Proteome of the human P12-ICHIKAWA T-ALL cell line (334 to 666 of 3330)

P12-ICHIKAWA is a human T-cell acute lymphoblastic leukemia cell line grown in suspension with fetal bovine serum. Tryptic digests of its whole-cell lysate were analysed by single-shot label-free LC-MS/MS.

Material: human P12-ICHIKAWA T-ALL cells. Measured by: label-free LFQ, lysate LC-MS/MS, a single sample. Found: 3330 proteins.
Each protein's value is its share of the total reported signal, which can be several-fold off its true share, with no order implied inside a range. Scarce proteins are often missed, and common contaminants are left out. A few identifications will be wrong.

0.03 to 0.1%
- ABCE1 (ATP-binding cassette sub-family E member 1)
- ACIN1 (Apoptotic chromatin condensation inducer in the nucleus)
- ACTL6A/ACTL6B (Actin-like protein 6A)
- ACTR2 (Actin-related protein 2)
- ACTR3/ACTR3B/ACTR3C (Actin-related protein 3)
- ADAR (Double-stranded RNA-specific adenosine deaminase)
- AIMP1 (Aminoacyl tRNA synthase complex-interacting multifunctional protein 1)
- AKR1A1 (Aldo-keto reductase family 1 member A1)
- AKR1B1/AKR1B15 (Aldo-keto reductase family 1 member B1)
- ANP32B (Acidic leucine-rich nuclear phosphoprotein 32 family member B)
- ANP32E (Acidic leucine-rich nuclear phosphoprotein 32 family member E)
- ARPC1B (Actin-related protein 2/3 complex subunit 1B)
- ATP1A1/ATP1A2/ATP1A4/… (Sodium/potassium-transporting ATPase subunit alpha-1)
- ATP5PD (ATP synthase peripheral stalk subunit d, mitochondrial)
- ATP5PO (ATP synthase peripheral stalk subunit OSCP, mitochondrial)
- BANF1 (Barrier-to-autointegration factor)
- BOLA2 (BolA-like protein 2)
- BTF3 (Transcription factor BTF3)
- BUB3 (Mitotic checkpoint protein BUB3)
- C1QBP (Complement component 1 Q subcomponent-binding protein, mitochondrial)
- CBX5 (Chromobox protein homolog 5)
- CDK1/CDK3/CDK15/… (Cyclin-dependent kinase 1)
- CDK6 (Cyclin-dependent kinase 6)
- CKAP5 (Cytoskeleton-associated protein 5)
- COPA (Coatomer subunit alpha)
- COPB2 (Coatomer subunit beta')
- COX4I1 (Cytochrome c oxidase subunit 4 isoform 1, mitochondrial)
- CS (Citrate synthase, mitochondrial)
- CSDE1 (Cold shock domain-containing protein E1)
- CSNK2A1/CSNK2A3 (Casein kinase II subunit alpha)
- CTPS1 (CTP synthase 1)
- DDX1 (ATP-dependent RNA helicase DDX1)
- DDX21 (Nucleolar RNA helicase 2)
- DDX46 (Probable ATP-dependent RNA helicase DDX46)
- DDX6 (Probable ATP-dependent RNA helicase DDX6)
- DIAPH1 (Protein diaphanous homolog 1)
- DNAJA1 (DnaJ homolog subfamily A member 1)
- DNMT1 (DNA (cytosine-5)-methyltransferase 1)
- DOCK2 (Dedicator of cytokinesis protein 2)
- DYNLL2 (Dynein light chain 2, cytoplasmic)
- ECH1 (Delta(3,5)-Delta(2,4)-dienoyl-CoA isomerase, mitochondrial)
- EEF1B2 (Elongation factor 1-beta)
- EIF2S1 (Eukaryotic translation initiation factor 2 subunit 1)
- EIF3B (Eukaryotic translation initiation factor 3 subunit B)
- EIF3C (Eukaryotic translation initiation factor 3 subunit C)
- EIF3D (Eukaryotic translation initiation factor 3 subunit D)
- EIF3I (Eukaryotic translation initiation factor 3 subunit I)
- EIF3L (Eukaryotic translation initiation factor 3 subunit L)
- EIF4H (Eukaryotic translation initiation factor 4H)
- EWSR1 (RNA-binding protein EWS)
- EZR (Ezrin)
- FEN1 (Flap endonuclease 1)
- FERMT3 (Fermitin family homolog 3)
- FH (Fumarate hydratase, mitochondrial)
- FKBP4 (Peptidyl-prolyl cis-trans isomerase FKBP4)
- FKBP5 (Peptidyl-prolyl cis-trans isomerase FKBP5)
- FLNB (Filamin-B)
- G6PD (Glucose-6-phosphate 1-dehydrogenase)
- GARS1 (Glycine--tRNA ligase)
- GCN1 (Stalled ribosome sensor GCN1)
- GLO1 (Lactoylglutathione lyase)
- GLUD1/GLUD2 (Glutamate dehydrogenase 1, mitochondrial)
- GMFG (Glia maturation factor gamma)
- GSPT1 (Eukaryotic peptide chain release factor GTP-binding subunit ERF3A)
- GTF2I/GTF2IRD2/GTF2IRD2B (General transcription factor II-I)
- HADHA (Trifunctional enzyme subunit alpha, mitochondrial)
- HCFC1 (Host cell factor 1)
- HCLS1 (Hematopoietic lineage cell-specific protein)
- HDAC1 (Histone deacetylase 1)
- HDGF (Hepatoma-derived growth factor)
- HMGA1 (High mobility group protein HMG-I/HMG-Y)
- HNRNPAB (Heterogeneous nuclear ribonucleoprotein A/B)
- HNRNPH3 (Heterogeneous nuclear ribonucleoprotein H3)
- HNRNPUL1 (Heterogeneous nuclear ribonucleoprotein U-like protein 1)
- HP1BP3 (Heterochromatin protein 1-binding protein 3)
- HPRT1 (Hypoxanthine-guanine phosphoribosyltransferase)
- HSP90AB2P (Putative heat shock protein HSP 90-beta 2)
- HSPA1B/HSPA1A (Heat shock 70 kDa protein 1B)
- HUWE1 (E3 ubiquitin-protein ligase HUWE1)
- HYOU1/TEX15 (Hypoxia up-regulated protein 1)
- IMMT (MICOS complex subunit MIC60)
- IPO7 (Importin-7)
- KARS1 (Lysine--tRNA ligase)
- KHDRBS1/KHDRBS2 (KH domain-containing, RNA-binding, signal transduction-associated protein 1)
- KPNA2 (Importin subunit alpha-1)
- LARS1 (Leucine--tRNA ligase, cytoplasmic)
- LCK (Tyrosine-protein kinase Lck)
- LIG1 (DNA ligase 1)
- LMAN1 (Protein ERGIC-53)
- LRRC59 (Leucine-rich repeat-containing protein 59)
- LTA4H (Leukotriene A-4 hydrolase)
- LUC7L2 (Putative RNA-binding protein Luc7-like 2)
- MAGOHB (Protein mago nashi homolog 2)
- MAP4 (Microtubule-associated protein 4)
- MARS1 (Methionine--tRNA ligase, cytoplasmic)
- MAT2A/MAT1A (S-adenosylmethionine synthase isoform type-2)
- MSH2 (DNA mismatch repair protein Msh2)
- MSH6 (DNA mismatch repair protein Msh6)
- MTA2 (Metastasis-associated protein MTA2)
- MTPN (Myotrophin)
- NAA15 (N-alpha-acetyltransferase 15, NatA auxiliary subunit)
- NACA/NACA4P (Nascent polypeptide-associated complex subunit alpha)
- NARS1 (Asparagine--tRNA ligase, cytoplasmic)
- NOP58 (Nucleolar protein 58)
- NPEPPS/NPEPPSL1 (Puromycin-sensitive aminopeptidase)
- NUDT21 (Cleavage and polyadenylation specificity factor subunit 5)
- NUP210 (Nuclear pore membrane glycoprotein 210)
- NUP93 (Nuclear pore complex protein Nup93)
- NUTF2 (Nuclear transport factor 2)
- OLA1 (Obg-like ATPase 1)
- PDCD6IP (Programmed cell death 6-interacting protein)
- PDIA4 (Protein disulfide-isomerase A4)
- PDIA6 (Protein disulfide-isomerase A6)
- PDS5A (Sister chromatid cohesion protein PDS5 homolog A)
- PFAS (Phosphoribosylformylglycinamidine synthase)
- PFKP (ATP-dependent 6-phosphofructokinase, platelet type)
- PHB1 (Prohibitin 1)
- PPIB (Peptidyl-prolyl cis-trans isomerase B)
- PRKCSH (Glucosidase 2 subunit beta)
- PRPS2 (Ribose-phosphate pyrophosphokinase 2)
- PSAP (Prosaposin)
- PSAT1 (Phosphoserine aminotransferase)
- PSMA3 (Proteasome subunit alpha type-3)
- PSMA4 (Proteasome subunit alpha type-4)
- PSMB1 (Proteasome subunit beta type-1)
- PSMB2 (Proteasome subunit beta type-2)
- PSMB8 (Proteasome subunit beta type-8)
- PSMC2 (26S proteasome regulatory subunit 7)
- PSMD1 (26S proteasome non-ATPase regulatory subunit 1)
- PSMD11 (26S proteasome non-ATPase regulatory subunit 11)
- PSMD13 (26S proteasome non-ATPase regulatory subunit 13)
- PSMD2 (26S proteasome non-ATPase regulatory subunit 2)
- PSMD3 (26S proteasome non-ATPase regulatory subunit 3)
- PSME2 (Proteasome activator complex subunit 2)
- PTPRC (Receptor-type tyrosine-protein phosphatase C)
- PUF60 (Poly(U)-binding-splicing factor PUF60)
- QARS1 (Glutamine--tRNA ligase)
- RAB7A (Ras-related protein Rab-7a)
- RAC1 (Ras-related C3 botulinum toxin substrate 1)
- RALY (RNA-binding protein Raly)
- RARS1 (Arginine--tRNA ligase, cytoplasmic)
- RBM14 (RNA-binding protein 14)
- RBM39 (RNA-binding protein 39)
- RBM8A (RNA-binding protein 8A)
- RCC1 (Regulator of chromosome condensation)
- RHOA/RHOB (Transforming protein RhoA)
- RHOG (Rho-related GTP-binding protein RhoG)
- RNH1 (Ribonuclease inhibitor)
- RPA1 (Replication protein A 70 kDa DNA-binding subunit)
- RPL13A/RPL13AP3 (Large ribosomal subunit protein uL13)
- RPL15 (Large ribosomal subunit protein eL15)
- RPL19 (Large ribosomal subunit protein eL19)
- RPL24 (Large ribosomal subunit protein eL24)
- RPL26 (Large ribosomal subunit protein uL24)
- RPL27A (Large ribosomal subunit protein uL15)
- RPL31 (Large ribosomal subunit protein eL31)
- RPL35 (Large ribosomal subunit protein uL29)
- RPL36 (Large ribosomal subunit protein eL36)
- RPL38 (Large ribosomal subunit protein eL38)
- RPN1 (Dolichyl-diphosphooligosaccharide--protein glycosyltransferase subunit 1)
- RPN2 (Dolichyl-diphosphooligosaccharide--protein glycosyltransferase subunit 2)
- RPS10/RPS10P5 (Small ribosomal subunit protein eS10)
- RPS17 (Small ribosomal subunit protein eS17)
- RPS24 (Small ribosomal subunit protein eS24)
- RPS26/RPS26P11 (Small ribosomal subunit protein eS26)
- RPS27 (Small ribosomal subunit protein eS27)
- RPS28 (Small ribosomal subunit protein eS28)
- RPS29 (Small ribosomal subunit protein uS14)
- RPS5 (Small ribosomal subunit protein uS7)
- RPS7 (Small ribosomal subunit protein eS7)
- RRM1 (Ribonucleoside-diphosphate reductase large subunit)
- RTCB (RNA-splicing ligase RtcB homolog)
- SAE1 (SUMO-activating enzyme subunit 1)
- SAFB (Scaffold attachment factor B1)
- SARNP (SAP domain-containing ribonucleoprotein)
- SEPTIN2 (Septin-2)
- SERBP1 (SERPINE1 mRNA-binding protein 1)
- SF3A1 (Splicing factor 3A subunit 1)
- SF3A3 (Splicing factor 3A subunit 3)
- SLC25A3 (Solute carrier family 25 member 3)
- SLC3A2 (Amino acid transporter heavy chain SLC3A2)
- SMARCA4 (SWI/SNF-related matrix-associated actin-dependent regulator of chromatin subfamily A member 4)
- SMARCA5 (SWI/SNF-related matrix-associated actin-dependent regulator of chromatin subfamily A member 5)
- SMARCC1 (SWI/SNF complex subunit SMARCC1)
- SMC1A (Structural maintenance of chromosomes protein 1A)
- SMC2 (Structural maintenance of chromosomes protein 2)
- SMC3 (Structural maintenance of chromosomes protein 3)
- SNRNP70 (U1 small nuclear ribonucleoprotein 70 kDa)
- SNRPB (Small nuclear ribonucleoprotein-associated proteins B and B')
- SNRPD1 (Small nuclear ribonucleoprotein Sm D1)
- SNU13 (NHP2-like protein 1)
- SRRM2 (Serine/arginine repetitive matrix protein 2)
- SRSF2 (Serine/arginine-rich splicing factor 2)
- SRSF6 (Serine/arginine-rich splicing factor 6)
- SSB (Lupus La protein)
- STAT3 (Signal transducer and activator of transcription 3)
- STAT5B (Signal transducer and activator of transcription 5B)
- SUMO2/SUMO4/SUMO3 (Small ubiquitin-related modifier 2)
- TALDO1 (Transaldolase)
- TARS1 (Threonine--tRNA ligase 1, cytoplasmic)
- THRAP3 (Thyroid hormone receptor-associated protein 3)
- TOP2B (DNA topoisomerase 2-beta)
- TPP2 (Tripeptidyl-peptidase 2)
- U2AF1/U2AF1L4 (Splicing factor U2AF 35 kDa subunit)
- U2AF2 (Splicing factor U2AF 65 kDa subunit)
- UBA2 (SUMO-activating enzyme subunit 2)
- UBE2N/UBE2NL (Ubiquitin-conjugating enzyme E2 N)
- UGP2 (UTP--glucose-1-phosphate uridylyltransferase)
- UQCRC1 (Cytochrome b-c1 complex subunit 1, mitochondrial)
- USP14 (Ubiquitin carboxyl-terminal hydrolase 14)
- USP7 (Ubiquitin carboxyl-terminal hydrolase 7)
- VDAC3 (Non-selective voltage-gated ion channel VDAC3)
- YWHAG (14-3-3 protein gamma)

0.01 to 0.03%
- ABCF1 (ATP-binding cassette sub-family F member 1)
- ADH5 (Alcohol dehydrogenase class-3)
- ADSS2/ADSS1 (Adenylosuccinate synthetase isozyme 2)
- AIP (AH receptor-interacting protein)
- ALDH18A1 (Delta-1-pyrroline-5-carboxylate synthase)
- ALDH9A1 (4-trimethylaminobutyraldehyde dehydrogenase)
- AP2B1 (AP-2 complex subunit beta)
- APEX1 (DNA repair nuclease/redox regulator APEX1)
- APRT (Adenine phosphoribosyltransferase)
- ARID1A (AT-rich interactive domain-containing protein 1A)
- ARPC2 (Actin-related protein 2/3 complex subunit 2)
- ATP2A3 (Sarcoplasmic/endoplasmic reticulum calcium ATPase 3)
- ATP5F1C (ATP synthase F(1) complex subunit gamma, mitochondrial)
- ATP5PB (ATP synthase peripheral stalk subunit b, mitochondrial)
- ATP6V1A (V-type proton ATPase catalytic subunit A)
- ATXN10 (Ataxin-10)
- BCLAF1 (Bcl-2-associated transcription factor 1)
- BSG (Basigin)
- CAPG (Macrophage-capping protein)
- CAPRIN1 (Caprin-1)
- CBX1 (Chromobox protein homolog 1)
- CDC37 (Hsp90 co-chaperone Cdc37)
- CDC5L (Cell division cycle 5-like protein)
- CNN2 (Calponin-2)
- COPB1 (Coatomer subunit beta)
- COX5A (Cytochrome c oxidase subunit 5A, mitochondrial)
- CPNE1 (Copine-1)
- CPSF6 (Cleavage and polyadenylation specificity factor subunit 6)
- CSNK2B (Casein kinase II subunit beta)
- CTSD (Cathepsin D)
- DCK (Deoxycytidine kinase)
- DDT/DDTL (D-dopachrome decarboxylase)
- DEK (Protein DEK)
- DKC1 (H/ACA ribonucleoprotein complex subunit DKC1)
- DPP3 (Dipeptidyl peptidase 3)
- EDC4 (Enhancer of mRNA-decapping protein 4)
- EIF2S2 (Eukaryotic translation initiation factor 2 subunit 2)
- EIF3E (Eukaryotic translation initiation factor 3 subunit E)
- EIF3F (Eukaryotic translation initiation factor 3 subunit F)
- EIF3G (Eukaryotic translation initiation factor 3 subunit G)
- EIF3K (Eukaryotic translation initiation factor 3 subunit K)
- EIF3M (Eukaryotic translation initiation factor 3 subunit M)
- EIF5B (Eukaryotic translation initiation factor 5B)
- EIF6 (Eukaryotic translation initiation factor 6)
- ELOC (Elongin-C)
- ETFA (Electron transfer flavoprotein subunit alpha, mitochondrial)
- FADS2 (Acyl-CoA 6-desaturase)
- GLOD4 (Glyoxalase domain-containing protein 4)
- GSR (Glutathione reductase, mitochondrial)
- H1-10 (Histone H1.10)
- H1-3 (Histone H1.3)
- H1-4/H1-1/H1-6 (Histone H1.4)
- HADH (Hydroxyacyl-coenzyme A dehydrogenase, mitochondrial)
- HADHB (Trifunctional enzyme subunit beta, mitochondrial)
- HAT1 (Histone acetyltransferase type B catalytic subunit)
- HMGCS1/HMGCS2 (Hydroxymethylglutaryl-CoA synthase, cytoplasmic)
- HSD17B10 (3-hydroxyacyl-CoA dehydrogenase type-2)
- LMNB2 (Lamin-B2)
- LONP1 (Lon protease homolog, mitochondrial)
- LRRC47 (Leucine-rich repeat-containing protein 47)
- LSP1 (Lymphocyte-specific protein 1)
- MPRIP (Myosin phosphatase Rho-interacting protein)
- MYL3 (Myosin light chain 3)
- MZB1 (Marginal zone B- and B1-cell-specific protein)
- NAP1L4 (Nucleosome assembly protein 1-like 4)
- PABPC4/PABPC4L (Polyadenylate-binding protein 4)
- PAFAH1B1 (Platelet-activating factor acetylhydrolase IB subunit beta)
- PAFAH1B3 (Platelet-activating factor acetylhydrolase IB subunit alpha1)
- PCMT1 (Protein-L-isoaspartate(D-aspartate) O-methyltransferase)
- PDHB (Pyruvate dehydrogenase E1 component subunit beta, mitochondrial)
- PDS5B (Sister chromatid cohesion protein PDS5 homolog B)
- PHB2 (Prohibitin-2)
- PHF6 (PHD finger protein 6)
- PITPNB (Phosphatidylinositol transfer protein beta isoform)
- PPM1G (Protein phosphatase 1G)
- PRDX2 (Peroxiredoxin-2)
- PSMC1 (26S proteasome regulatory subunit 4)
- PSMC4 (26S proteasome regulatory subunit 6B)
- PSMC5 (26S proteasome regulatory subunit 8)
- PSMD4 (26S proteasome non-ATPase regulatory subunit 4)
- PSMD6 (26S proteasome non-ATPase regulatory subunit 6)
- PSME3 (Proteasome activator complex subunit 3)
- RAB11B/RAB11A/RAB25 (Ras-related protein Rab-11B)
- RAB1B/RAB1C (Ras-related protein Rab-1B)
- RAE1 (mRNA export factor RAE1)
- RANBP2/RGPD5/RGPD4 (E3 SUMO-protein ligase RanBP2)
- RAP1B/RAP1BL (Ras-related protein Rap-1b)
- RBM3 (RNA-binding protein 3)
- RPA2 (Replication protein A 32 kDa subunit)
- RPL29 (Large ribosomal subunit protein eL29)
- RPL35A (Large ribosomal subunit protein eL33)
- RPL36A/RPL36AL (Large ribosomal subunit protein eL42)
- RPL37A/RPL37AP8 (Large ribosomal subunit protein eL43)
- RPS15 (Small ribosomal subunit protein uS19)
- RRM2/RRM2B (Ribonucleoside-diphosphate reductase subunit M2)
- RSL1D1 (Ribosomal L1 domain-containing protein 1)
- S100A4 (Protein S100-A4)
- SART3 (Spliceosome associated factor 3, U4/U6 recycling protein)
- SDHA (Succinate dehydrogenase [ubiquinone] flavoprotein subunit, mitochondrial)
- SF1 (Splicing factor 1)
- SLIRP (SRA stem-loop-interacting RNA-binding protein, mitochondrial)
- SMC4 (Structural maintenance of chromosomes protein 4)
- SNRNP40 (U5 small nuclear ribonucleoprotein 40 kDa protein)
- SNRPC (U1 small nuclear ribonucleoprotein C)
- SRP9 (Signal recognition particle 9 kDa protein)
- SRRT (Serrate RNA effector molecule homolog)
- SSBP1 (Single-stranded DNA-binding protein, mitochondrial)
- STRAP (Serine-threonine kinase receptor-associated protein)
- TCEA1 (Transcription elongation factor A protein 1)
- TP53 (Cellular tumor antigen p53)
- TRA2B (Transformer-2 protein homolog beta)
- TRAP1 (Heat shock protein 75 kDa, mitochondrial)
- TWF2 (Twinfilin-2)
- TXNL1 (Thioredoxin-like protein 1)
- TYMS (Thymidylate synthase)
- UBAP2L (Ubiquitin-associated protein 2-like)
- UBE2I (SUMO-conjugating enzyme UBC9)
- UQCRC2 (Cytochrome b-c1 complex subunit 2, mitochondrial)
- XRN2 (5'-3' exoribonuclease 2)
- YWHAH (14-3-3 protein eta)